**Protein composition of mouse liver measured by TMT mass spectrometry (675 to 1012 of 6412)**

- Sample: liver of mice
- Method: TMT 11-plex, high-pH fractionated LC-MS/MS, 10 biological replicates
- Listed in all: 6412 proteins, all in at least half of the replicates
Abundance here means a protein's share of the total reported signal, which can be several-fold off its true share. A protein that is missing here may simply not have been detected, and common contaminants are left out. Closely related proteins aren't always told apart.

Ddx39b (Uncharacterized protein) [A0A1S6GWH2]: 0.035%; Rpl11 (Large ribosomal subunit protein uL5) [Q9CXW4]: 0.035%; Man2a1 (Alpha-mannosidase 2) [P27046]: 0.035%; Acsm5 (Acyl-coenzyme A synthetase ACSM5, mitochondrial) [Q8BGA8]: 0.035%; Coro1c (Coronin) [Q5PPQ7]: 0.035%; Ndufa10 (NADH dehydrogenase [ubiquinone] 1 alpha subcomplex subunit 10, mitochondrial) [Q99LC3]: 0.035%; Alad (Delta-aminolevulinic acid dehydratase) [P10518]: 0.035%; Ppp2r1a (Serine/threonine-protein phosphatase 2A 65 kDa regulatory subunit A alpha isoform) [Q76MZ3]: 0.035%; Fech (Ferrochelatase, mitochondrial) [P22315]: 0.035%; Pgd (6-phosphogluconate dehydrogenase, decarboxylating) [Q3UAG2]: 0.035%; Pdhb (Pyruvate dehydrogenase E1 component subunit beta, mitochondrial) [Q9D051]: 0.035%; Ehd3 (EH domain-containing protein 3) [Q9QXY6]: 0.035%; Sqor (Sulfide:quinone oxidoreductase, mitochondrial) [Q9R112]: 0.035%; Emc1 (ER membrane protein complex subunit 1) [Q8C7X2]: 0.035%.
Acbd5 (Acbd5 protein) [Q5CZX6]: 0.034%; Rpl21 (Large ribosomal subunit protein eL21) [O09167]: 0.034%; Eftud2 (MKIAA0031 protein) [Q6A0E3]: 0.034%; Cyp2d9 (Cytochrome P450 2D9) [P11714]: 0.034%; Ctnnb1 (Catenin beta-1) [Q02248]: 0.034%; Hykk (Hydroxylysine kinase) [Q5U5V2]: 0.034%; Gmps (Guanine monphosphate synthetase) [B2RRH9]: 0.034%; Cyp2c54 (Cytochrome P450 2C54) [Q6XVG2]: 0.034%; Hnrnpc (Heterogeneous nuclear ribonucleoproteins C1/C2) [Q9Z204]: 0.034%; Rps5 (Small ribosomal subunit protein uS7) [P97461]: 0.034%; Khsrp (Far upstream element-binding protein 2) [Q3U0V1]: 0.034%; Vdac2 (Non-selective voltage-gated ion channel VDAC2) [Q60930]: 0.034%; Txn (Thioredoxin) [P10639]: 0.034%; Mettl26 (Methyltransferase-like 26) [Q9DCS2]: 0.034%.
Eif2s2 (Eukaryotic translation initiation factor 2 subunit 2) [Q99L45]: 0.034%; Hagh (Hydroxyacyl glutathione hydrolase) [G5E8T9]: 0.034%; Psmb5 (Proteasome subunit beta type-5) [O55234]: 0.034%; Acacb (Acetyl-CoA carboxylase 2) [E9Q4Z2]: 0.034%; Trip11 (Thyroid hormone receptor interactor 11) [B2RY51]: 0.034%; H6pd (GDH/6PGL endoplasmic bifunctional protein) [A2A7A7]: 0.034%; Cyp4v2 (Cytochrome P450 4V2) [Q9DBW0]: 0.034%; Psma3 (Proteasome subunit alpha type-3) [O70435]: 0.034%; Gstt3 (Glutathione S-transferase theta-3) [Q99L20]: 0.034%; Sars (Serine--tRNA ligase, cytoplasmic) [Q8C483]: 0.034%; Eif4b (Uncharacterized protein) [Q3TSY9]: 0.033%; Enpep (Aminopeptidase) [Q52JJ6]: 0.033%; Idh3a (Isocitrate dehydrogenase) [A0A1L1STE6]: 0.033%; Ap2m1 (Adaptor protein complex AP-2, mu1) [Q5FWI9]: 0.033%.
Rps15a (Small ribosomal subunit protein uS8) [P62245]: 0.033%; Itpr2 (Inositol 1,4,5-trisphosphate-gated calcium channel ITPR2) [Q9Z329]: 0.033%; Lactb (Lactamase, beta) [B2RWI2]: 0.033%; Hmgn5 (High mobility group nucleosome-binding domain-containing protein 5) [Q9JL35]: 0.033%; Rps16 (Rps16 protein) [Q5CZY9]: 0.033%; Psma6 (Proteasome subunit alpha type-6) [Q9QUM9]: 0.033%; Sorbs2 (NArgBP2) [A0A0S3CWK3]: 0.033%; Sfxn1 (Sideroflexin-1) [Q99JR1]: 0.033%; Rps9 (Small ribosomal subunit protein uS4) [Q6ZWN5]: 0.033%; Gm11273 (Cytochrome c oxidase subunit 5B, mitochondrial) [Q9D881]: 0.033%; Npm1 (Nucleophosmin) [Q5SQB7]: 0.033%; Uqcrb (Cytochrome b-c1 complex subunit 7) [Q9CQB4]: 0.032%; Kng1 (Kininogen-1) [A0A0R4J038]: 0.032%; Cyp8b1 (7-alpha-hydroxycholest-4-en-3-one 12-alpha-hydroxylase) [A0A0R4J0N7]: 0.032%.
Arf3 (ADP-ribosylation factor 3) [P61205]: 0.032%; Hsd3b3 (3 beta-hydroxysteroid dehydrogenase/Delta 5-->4-isomerase type 3) [P26150]: 0.032%; Abcf1 (ATP-binding cassette sub-family F member 1) [Q6P542]: 0.032%; Kif5b (Kinesin-1 heavy chain) [Q61768]: 0.032%; Thrap3 (Thyroid hormone receptor-associated protein 3) [Q569Z6]: 0.032%; Hsd17b12 (Very-long-chain 3-oxoacyl-CoA reductase) [O70503]: 0.032%; Psma5 (Proteasome subunit alpha type) [Q3TUX3]: 0.032%; Cul4b (Cullin-4B) [A2A432]: 0.032%; Ces1c (Carboxylesterase 1C) [P23953]: 0.032%; Hnrnpul2 (Heterogeneous nuclear ribonucleoprotein U-like protein 2) [Q00PI9]: 0.032%; Chd4 (MKIAA4075 protein) [Q5DTP7]: 0.032%; Rpl18a (Large ribosomal subunit protein eL20) [P62717]: 0.032%; Ddx21 (Nucleolar RNA helicase 2) [Q9JIK5]: 0.032%; Q9QWJ3 (Alpha-1-globin): 0.032%.
Atp13a1 (Endoplasmic reticulum transmembrane helix translocase) [Q9EPE9]: 0.032%; Acsm3 (Acyl-coenzyme A synthetase ACSM3, mitochondrial) [Q3UNX5]: 0.032%; Gpd1l (Glycerol-3-phosphate dehydrogenase 1-like protein) [Q3ULJ0]: 0.032%; Man2b1 (Lysosomal alpha-mannosidase) [O09159]: 0.032%; Coasy (Bifunctional coenzyme A synthase) [Q9DBL7]: 0.032%; Ttc38 (Tetratricopeptide repeat protein 38) [A3KMP2]: 0.032%; Farsb (Uncharacterized protein) [Q9CZU5]: 0.032%; Ttc36 (Tetratricopeptide repeat protein 36) [Q8VBW8]: 0.032%; Rps7 (40S ribosomal protein S7) [Q4FZE6]: 0.032%; Esd (S-formylglutathione hydrolase) [H3BKH6]: 0.032%; Msn (Moesin) [P26041]: 0.032%; Gm45713 (Predicted gene 45713) [A0A1B0GS68]: 0.032%; Lonp2 (Lon protease homolog 2, peroxisomal) [Q9DBN5]: 0.032%; Hars (Histidine--tRNA ligase, cytoplasmic) [Q3U890]: 0.032%.
Tuba1c (Tubulin alpha chain) [Q52L87]: 0.032%; Sept7 (Septin-7) [E9Q1G8]: 0.032%; Nsf (Vesicle-fusing ATPase) [P46460]: 0.032%; Prkar2a (Protein kinase, cAMP dependent regulatory, type II alpha) [Q8K1M3]: 0.032%; Plaa (Phospholipase A-2-activating protein) [P27612]: 0.031%; Iqgap1 (MKIAA0051 protein) [Q6ZQK2]: 0.031%; Npepps (Puromycin-sensitive aminopeptidase) [Q11011]: 0.031%; Anxa7 (Annexin) [A0A2C9F2D2]: 0.031%; Pfkfb1 (6-phosphofructo-2-kinase/fructose-2,6-bisphosphatase 1) [P70266]: 0.031%; Pygb (Alpha-1,4 glucan phosphorylase) [Q3TFQ8]: 0.031%; Vdac3 (Uncharacterized protein) [Q3TTN3]: 0.031%; Mlycd (Malonyl-CoA decarboxylase, mitochondrial) [Q99J39]: 0.031%; Psma7 (Proteasome subunit alpha type) [Q542H2]: 0.031%; Acaa1b (3-ketoacyl-CoA thiolase B, peroxisomal) [Q8VCH0]: 0.031%.
Gstm2 (Glutathione S-transferase Mu 2) [P15626]: 0.031%; Eif2s3x (Uncharacterized protein) [Q3UIJ2]: 0.031%; Dhx15 (ATP-dependent RNA helicase DHX15) [O35286]: 0.031%; Aldoa (Fructose-bisphosphate aldolase) [A6ZI44]: 0.031%; Rps15 (Small ribosomal subunit protein uS19) [P62843]: 0.031%; Ttc39c (RIKEN cDNA 2810439F02) [G3X8X1]: 0.031%; Sec63 (Translocation protein SEC63 homolog) [Q8VHE0]: 0.031%; Dnaja1 (DnaJ homolog subfamily A member 1) [P63037]: 0.031%; Epb41l2 (Band 4.1-like protein 2) [O70318]: 0.031%; Nono (Uncharacterized protein) [Q3TF40]: 0.031%; Cyp2c23 (Cytochrome P450 2C44) [E9Q5K4]: 0.031%; Clip1 (CAP-Gly domain-containing linker protein 1) [F8WIA1]: 0.031%; Myh11 (MKIAA0866 protein) [Q69ZX3]: 0.031%; Acadsb (Acyl-Coenzyme A dehydrogenase, short/branched chain) [Q7TMY2]: 0.031%.
Eif2s1 (Eukaryotic translation initiation factor 2 subunit 1) [Q6ZWX6]: 0.031%; Rigi (Antiviral innate immune response receptor RIG-I) [Q6Q899]: 0.031%; Prkcsh (Glucosidase 2 subunit beta) [O08795]: 0.031%; Cox4i1 (Cytochrome c oxidase subunit 4 isoform 1, mitochondrial) [P19783]: 0.03%; Ap3d1 (AP-3 complex subunit delta-1) [O54774]: 0.03%; Dnaja2 (DnaJ homolog subfamily A member 2) [Q9QYJ0]: 0.03%; Cops4 (COP9 (Constitutive photomorphogenic) homolog, subunit 4 (Arabidopsis thaliana)) [Q14AI7]: 0.03%; Gm11361 [A0A1Y7VKY1]: 0.03%; Rbmxl1 (RNA binding motif protein, X-linked-like-1) [Q91VM5]: 0.03%; Nadk2 (NAD kinase 2, mitochondrial) [Q8C5H8]: 0.03%; Rpl26 (MCG50660, isoform CRA_a) [Q4FZH2]: 0.03%; Slc25a11 (Solute carrier family 25 (Mitochondrial carrier oxoglutarate carrier), member 11, isoform CRA_b) [Q5SX53]: 0.03%; Upb1 (Beta-ureidopropionase) [Q8VC97]: 0.03%; Etnppl (Ethanolamine-phosphate phospho-lyase) [Q8BWU8]: 0.03%.
Ssb (Sjogren syndrome antigen B, isoform CRA_a) [Q564E6]: 0.03%; Tmt1b (Thiol S-methyltransferase TMT1B) [Q9DD20]: 0.03%; Sephs2 (Selenide, water dikinase 2) [P97364]: 0.03%; Mov10 (Putative helicase MOV-10) [D3YVL0]: 0.03%; Tns1 (Tensin-1) [E9Q0S6]: 0.03%; Serpinb6a (Serine (or cysteine) peptidase inhibitor, clade B, member 6a) [F8WIV2]: 0.03%; Dhfr (Dihydrofolate reductase) [P00375]: 0.03%; Pmpca (Mitochondrial-processing peptidase subunit alpha) [Q9DC61]: 0.03%; Dcxr (L-xylulose reductase) [Q91X52]: 0.03%; F2 (Prothrombin) [Q3TJ94]: 0.03%; Erc1 (ELKS/Rab6-interacting/CAST family member 1) [F8VPM7]: 0.03%; Rock1 (Rho-associated protein kinase 1) [P70335]: 0.03%; Ndufb10 (NADH dehydrogenase [ubiquinone] 1 beta subcomplex subunit 10) [Q9DCS9]: 0.029%; Mtarc1 (Mitochondrial amidoxime-reducing component 1) [Q9CW42]: 0.029%.
Faah (Fatty-acid amide hydrolase 1) [O08914]: 0.029%; Cnot1 (CCR4-NOT transcription complex subunit 1) [Q6ZQ08]: 0.029%; Nampt (Uncharacterized protein) [Q3TLX1]: 0.029%; Asph (Aspartyl/asparaginyl beta-hydroxylase) [Q8BSY0]: 0.029%; Xpo1 (Exportin-1) [Q6P5F9]: 0.029%; Vapa (Vesicle-associated membrane protein-associated protein A) [Q9WV55]: 0.029%; Usp15 (Ubiquitin carboxyl-terminal hydrolase 15) [Q8R5H1]: 0.029%; Itih1 (Inter-alpha-trypsin inhibitor heavy chain H1) [Q61702]: 0.029%; Larp1 (La-related protein 1) [Q6ZQ58]: 0.029%; FAM120A (Constitutive coactivator of PPAR-gamma-like protein 1) [Q6A0A9]: 0.029%; Pabpc4 (Polyadenylate-binding protein) [Q6PHQ9]: 0.029%; Supt16 (Suppressor of Ty 16) [G3X956]: 0.029%; Vps35 (Vacuolar protein sorting-associated protein 35) [Q3TJ43]: 0.029%; Jup (Junction plakoglobin) [Q02257]: 0.029%.
Gckr (Glucokinase regulatory protein) [Q91X44]: 0.029%; Snx5 (Sorting nexin) [Q3TJN6]: 0.029%; Psme1 (Proteasome activator complex subunit 1) [P97371]: 0.029%; Pon1 (Serum paraoxonase/arylesterase 1) [P52430]: 0.029%; Ap1g1 (AP-1 complex subunit gamma) [Q3UKX8]: 0.029%; Ndufa4 (Cytochrome c oxidase subunit NDUFA4) [Q62425]: 0.029%; Gcat (2-amino-3-ketobutyrate coenzyme A ligase, mitochondrial) [O88986]: 0.029%; Sec16a (Protein transport protein Sec16A) [E9QAT4]: 0.029%; Cisd1 (CDGSH iron-sulfur domain-containing protein 1) [Q91WS0]: 0.029%; Rps12 (40S ribosomal protein S12) [A0A1W2P7A1]: 0.029%; Hist1h1c (Histone cluster 1, H1c) [Q5SZA3]: 0.029%; Ap2a1 (AP-2 complex subunit alpha-1) [P17426]: 0.029%; Eif5 (Eukaryotic translation initiation factor 5) [Q3TQR3]: 0.029%; Acss3 (Acyl-CoA synthetase short-chain family member 3, mitochondrial) [Q14DH7]: 0.029%.
Abhd14b (Protein ABHD14B) [E9QN99]: 0.029%; Anxa11 (Annexin A11) [P97384]: 0.029%; Srsf1 (Serine/arginine-rich-splicing factor 1) [H7BX95]: 0.029%; Abcc3 (ATP-binding cassette sub-family C member 3) [B2RX12]: 0.029%; Ndufv2 (NADH dehydrogenase [ubiquinone] flavoprotein 2, mitochondrial) [Q9D6J6]: 0.029%; Rpl12 (Large ribosomal subunit protein uL11) [P35979]: 0.029%; Tjp2 (Tight junction protein 2) [Q9Z0U1]: 0.029%; Pals2 (Protein PALS2) [Q9JLB0]: 0.029%; Cyp3a25 (Cytochrome P450 3A25) [O09158]: 0.029%; COX2 (Cytochrome c oxidase subunit 2) [A0A023J6F3]: 0.029%; Prodh2 (Hydroxyproline dehydrogenase) [Q8VCZ9]: 0.029%; Acsf3 (Malonate--CoA ligase ACSF3, mitochondrial) [Q3URE1]: 0.029%; Scpep1 (Retinoid-inducible serine carboxypeptidase) [Q920A5]: 0.028%; Hsd17b2 (Estradiol 17-beta-dehydrogenase 2) [P51658]: 0.028%.
Clmn (Calmin) [B9EJ15]: 0.028%; Coro1b (Coronin-1B) [Q9WUM3]: 0.028%; Rps10 (Small ribosomal subunit protein eS10) [P63325]: 0.028%; Top1 (DNA topoisomerase 1) [Q04750]: 0.028%; Timm44 (Mitochondrial import inner membrane translocase subunit TIM44) [O35857]: 0.028%; Gars1 (Glycine--tRNA ligase) [Q9CZD3]: 0.028%; Birc6 (Baculoviral IAP repeat-containing protein 6) [S4R1L5]: 0.028%; Myl12b (Myosin regulatory light chain 12B) [Q3THE2]: 0.028%; Sec24a (Protein transport protein Sec24A) [A2AA71]: 0.028%; Calu (Uncharacterized protein) [Q3TL33]: 0.028%; Cfl1 (Cofilin 1, non-muscle) [Q544Y7]: 0.028%; Psmd6 (26S proteasome non-ATPase regulatory subunit 6) [Q99JI4]: 0.028%; Hspa1b (Heat shock 70 kDa protein 1B) [P17879]: 0.028%; Vwa5a (von Willebrand factor A domain-containing protein 5A) [Q99KC8]: 0.028%.
Cyp4a14 (Cytochrome P450 4A14) [O35728]: 0.028%; Helz2 (Helicase with zinc finger domain 2) [A2AS03]: 0.028%; Acot1 (Acot1 protein) [Q99L15]: 0.028%; Gm20547 (Predicted gene 20547) [B8JJN0]: 0.028%; Rps6 (40S ribosomal protein S6) [Q5BLK1]: 0.028%; As3mt (Arsenite methyltransferase) [Q91WU5]: 0.028%; Eif2a (Eukaryotic translation initiation factor 2A) [Q8BJW6]: 0.028%; Flii (Protein flightless-1 homolog) [Q9JJ28]: 0.028%; Rpl32 (Large ribosomal subunit protein eL32) [P62911]: 0.028%; Psmc4 (26S proteasome regulatory subunit 6B) [P54775]: 0.028%; Matr3 (MCG121979, isoform CRA_c) [Q6ZQ61]: 0.028%; C5 (Complement C5) [P06684]: 0.028%; Nit1 (Deaminated glutathione amidase) [Q8VDK1]: 0.028%; Epb41 (Protein 4.1) [A2A841]: 0.028%.
Gm21320 (Major urinary protein 1) [Q4FZE8]: 0.028%; Hectd1 (E3 ubiquitin-protein ligase HECTD1) [F8WIE5]: 0.028%; Gda (MKIAA1258 protein) [Q69ZN0]: 0.028%; Rnpep (Aminopeptidase B) [Q8VCT3]: 0.028%; Pitpnb (Phosphatidylinositol transfer protein beta isoform) [Q8JZZ5]: 0.028%; L2hgdh (L-2-hydroxyglutarate dehydrogenase, mitochondrial) [Q91YP0]: 0.028%; Capzb (F-actin-capping protein subunit beta) [P47757]: 0.028%; Ndufs8 (NADH dehydrogenase [ubiquinone] iron-sulfur protein 8, mitochondrial) [Q8K3J1]: 0.028%; OTTMUSWSBG00059284 (Immunity related GTPase family D) [A0A1G5SK64]: 0.028%; Cyp2b10 (Cytochrome P450 2B10) [Q9WUD0]: 0.028%; Actr2 (ARP2 actin-related protein 2 homolog (Yeast)) [Q5SW83]: 0.027%; Pebp1 (MCG7941, isoform CRA_f) [Q5EBQ2]: 0.027%; Lmnb2 (Lamin-B2) [A0A0R4J0Q5]: 0.027%; Rmdn2 (Regulator of microtubule dynamics protein 2) [Q8BSE0]: 0.027%.
Nup93 (Nuclear pore complex protein Nup93) [Q8BJ71]: 0.027%; Atp6v1a (V-type proton ATPase catalytic subunit A) [P50516]: 0.027%; Eif3d (Eukaryotic translation initiation factor 3 subunit D) [O70194]: 0.027%; Dglucy (D-glutamate cyclase, mitochondrial) [E9QMK9]: 0.027%; Thnsl2 (Threonine synthase-like 2) [Q80W22]: 0.027%; Ctsb (Cathepsin B) [P10605]: 0.027%; Pnpt1 (Polyribonucleotide nucleotidyltransferase 1, mitochondrial) [Q8K1R3]: 0.027%; Cfl2 (Cofilin-2) [P45591]: 0.027%; Sgpl1 (MKIAA1252 protein) [Q69ZN1]: 0.027%; Ttpa (Ttpa protein) [Q499J1]: 0.027%; Rmdn3 (Regulator of microtubule dynamics protein 3) [Q3UJU9]: 0.027%; Itih4 (Inter alpha-trypsin inhibitor, heavy chain 4) [A6X935]: 0.027%; Paics (Bifunctional phosphoribosylaminoimidazole carboxylase/phosphoribosylaminoimidazole succinocarboxamide synthetase) [Q9DCL9]: 0.027%; Naxd (ATP-dependent (S)-NAD(P)H-hydrate dehydratase) [K3W4M4]: 0.027%.
Itga1 (Integrin alpha-1) [Q3V3R4]: 0.027%; Pcyox1 (Uncharacterized protein) [Q3TVT6]: 0.027%; Ckap5 (Cytoskeleton-associated protein 5) [A2AGT5]: 0.027%; Rai14 (Ankycorbin) [Q9EP71]: 0.027%; Twf1 (Twinfilin-1) [Q91YR1]: 0.027%; Pacsin2 (Protein kinase C and casein kinase substrate in neurons protein 2) [Q9WVE8]: 0.027%; Ptms (Ptms protein) [Q66JR8]: 0.027%; Ola1 (Obg-like ATPase 1) [Q3TJF2]: 0.027%; Acot12 (Acetyl-coenzyme A thioesterase) [Q9DBK0]: 0.027%; Ptges3 (Prostaglandin E synthase 3) [Q9R0Q7]: 0.027%; Txndc5 (Thioredoxin domain-containing protein 5) [Q91W90]: 0.027%; Iah1 (Isoamyl acetate-hydrolyzing esterase 1 homolog) [Q9DB29]: 0.027%; St13 (Hsc70-interacting protein) [Q99L47]: 0.027%; Psma1 (Proteasome subunit alpha type) [Q3TS44]: 0.027%.
Tdo2 (Tryptophan 2,3-dioxygenase) [Q8VCW3]: 0.027%; Aldh16a1 (Aldehyde dehydrogenase family 16 member A1) [A0A1B0GSU0]: 0.027%; G3bp1 (MKIAA4115 protein) [Q571F9]: 0.027%; Rab18 (RAB18, member RAS oncogene family, isoform CRA_a) [Q0PD38]: 0.027%; Cyp4a12a (Cytochrome P450 4A12A) [Q91WL5]: 0.027%; Parp1 (Poly [ADP-ribose] polymerase) [Q3TX36]: 0.027%; Rab14 (Ras-related protein Rab-14) [Q91V41]: 0.027%; Pdxk (Pyridoxal kinase) [Q8K183]: 0.026%; Ces1e (Carboxylesterase 1E) [Q64176]: 0.026%; Cars1 (Cysteine--tRNA ligase, cytoplasmic) [Q9ER72]: 0.026%; Slc25a10 (Mitochondrial dicarboxylate carrier) [Q9QZD8]: 0.026%; Pm20d1 (N-fatty-acyl-amino acid synthase/hydrolase PM20D1) [Q8C165]: 0.026%; Uqcrfs1 (Cytochrome b-c1 complex subunit Rieske, mitochondrial) [Q9CR68]: 0.026%; Ktn1 (Kinectin) [A0A087WPX0]: 0.026%.
Echdc2 (Enoyl-CoA hydratase domain-containing protein 2, mitochondrial) [Q3TLP5]: 0.026%; Zc3hav1 (Zinc finger CCCH-type antiviral protein 1) [D3Z5I1]: 0.026%; Map4 (Microtubule-associated protein 4) [P27546]: 0.026%; Rpl13 (Large ribosomal subunit protein eL13) [P47963]: 0.026%; Mtdh (Protein LYRIC) [Q80WJ7]: 0.026%; Efl1 (Elongation factor-like GTPase 1) [Q8C0D5]: 0.026%; Snx2 (Sorting nexin-2) [Q9CWK8]: 0.026%; Anxa2 (Annexin) [Q542G9]: 0.026%; Dnajc11 (DnaJ homolog subfamily C member 11) [Q5U458]: 0.026%; Pex1 (Peroxisomal ATPase PEX1) [Q5BL07]: 0.026%; Rpl9 (MCG10266, isoform CRA_a) [Q5EBQ6]: 0.026%; Parp9 (Protein mono-ADP-ribosyltransferase PARP9) [Q8CAS9]: 0.026%; Hspa4l (Heat shock 70 kDa protein 4L) [P48722]: 0.026%; Mylk (Myosin light chain kinase, smooth muscle) [B1B1A8]: 0.026%.
Plpbp (Pyridoxal phosphate homeostasis protein) [A0A1B0GRP7]: 0.026%; Ddx19a (ATP-dependent RNA helicase DDX19A) [Q61655]: 0.026%; Ndufa8 (NADH dehydrogenase (Ubiquinone) 1 alpha subcomplex, 8) [A0A1S6GWI0]: 0.026%; Bpnt1 (3'(2'),5'-bisphosphate nucleotidase 1) [A0A1B0GRV0]: 0.026%; Nop56 (Nucleolar protein 56) [Q9D6Z1]: 0.026%; Msra (Mitochondrial peptide methionine sulfoxide reductase) [Q9D6Y7]: 0.026%; Auh (Methylglutaconyl-CoA hydratase, mitochondrial) [A0A0R4J023]: 0.026%; Txnrd1 (Thioredoxin reductase 1, cytoplasmic) [Q9JMH6]: 0.026%; Sec23ip (SEC23-interacting protein) [G3X928]: 0.026%; Acy1 (Aminoacylase-1) [A0A0R4J050]: 0.026%; Ascc3 (Activating signal cointegrator 1 complex subunit 3) [E9PZJ8]: 0.026%; Psma4 (Proteasome subunit alpha type-4) [Q9R1P0]: 0.026%; Ndufs3 (NADH dehydrogenase [ubiquinone] iron-sulfur protein 3, mitochondrial) [Q9DCT2]: 0.026%; Ap2b1 (AP complex subunit beta) [Q5SWR1]: 0.026%.
Ctsd (Uncharacterized protein) [Q8C243]: 0.026%; Sec24c (SEC24 related gene family, member C (S. cerevisiae), isoform CRA_a) [G3X972]: 0.026%; Shtn1 (Shootin-1) [Q8K2Q9]: 0.026%; Stat1 (Signal transducer and activator of transcription) [A0A087WSP5]: 0.026%; Ndufa6 (NADH dehydrogenase [ubiquinone] 1 alpha subcomplex subunit 6) [Q9CQZ5]: 0.026%; Eif4a3 (Eukaryotic initiation factor 4A-III) [Q91VC3]: 0.026%; Nedd4 (E3 ubiquitin-protein ligase NEDD4) [P46935]: 0.026%; Ddc (Uncharacterized protein) [Q5SUV8]: 0.025%; Samhd1 (Deoxynucleoside triphosphate triphosphohydrolase SAMHD1) [Q60710]: 0.025%; Tfam (Transcription factor A, mitochondrial) [P40630]: 0.025%; Aacs (Acetoacetyl-CoA synthetase) [Q9D2R0]: 0.025%; Pigr (Polymeric immunoglobulin receptor) [O70570]: 0.025%; Nudc (Nuclear migration protein nudC) [O35685]: 0.025%; Sbds (Ribosome maturation protein SBDS) [P70122]: 0.025%.
Phkb (Phosphorylase b kinase regulatory subunit beta) [Q7TSH2]: 0.025%; Eps8l2 (Epidermal growth factor receptor kinase substrate 8-like protein 2) [Q99K30]: 0.025%; Xylb (Xylulose kinase) [Q3TNA1]: 0.025%; Hp (Haptoglobin) [Q61646]: 0.025%; Echdc1 (Ethylmalonyl-CoA decarboxylase) [Q9D9V3]: 0.025%; Baiap2 (Brain-specific angiogenesis inhibitor 1-associated protein 2) [B1AZ46]: 0.025%; Naga (Uncharacterized protein) [Q3U6T2]: 0.025%; Qprt (Nicotinate-nucleotide pyrophosphorylase [carboxylating]) [Q91X91]: 0.025%; Apool (MICOS complex subunit Mic27) [Q78IK4]: 0.025%; Hsd17b11 (Estradiol 17-beta-dehydrogenase 11) [Q9EQ06]: 0.025%; Slc25a1 (Tricarboxylate transport protein, mitochondrial) [Q8JZU2]: 0.025%; Mtor (Serine/threonine-protein kinase mTOR) [Q9JLN9]: 0.025%; Samm50 (Sorting and assembly machinery component 50 homolog) [Q8BGH2]: 0.025%; Hdgf (Hepatoma-derived growth factor) [P51859]: 0.025%.
Dctn1 (Dynactin subunit 1) [E9Q586]: 0.025%; Des (Desmin) [P31001]: 0.025%; Ces2e (Pyrethroid hydrolase Ces2e) [Q8BK48]: 0.025%; Scfd1 (Sec1 family domain-containing protein 1) [Q8BRF7]: 0.025%; Cyp51a1 (Lanosterol 14-alpha demethylase) [Q8K0C4]: 0.025%; Fabp5 (Fatty acid binding protein 5, epidermal) [Q497I3]: 0.025%; Ahcyl1 (S-adenosylhomocysteine hydrolase-like protein 1) [Q80SW1]: 0.025%; Mocs1 (Molybdenum cofactor biosynthesis protein 1) [Q5RKZ7]: 0.025%; Cttn (Src substrate cortactin) [Q60598]: 0.025%; Ndufa12 (NADH dehydrogenase [ubiquinone] 1 alpha subcomplex subunit 12) [A0A0R4J275]: 0.025%; Rps21 (Small ribosomal subunit protein eS21) [Q9CQR2]: 0.025%; Rplp2 (Large ribosomal subunit protein P2) [P99027]: 0.025%; Sec13 (Protein SEC13 homolog) [Q9D1M0]: 0.025%; Rab7 (Ras-related protein Rab-7a) [Q4FJQ0]: 0.025%.
Napa (Alpha-soluble NSF attachment protein) [Q9DB05]: 0.025%; Srrt (Serrate RNA effector molecule homolog) [Q99MR6]: 0.025%.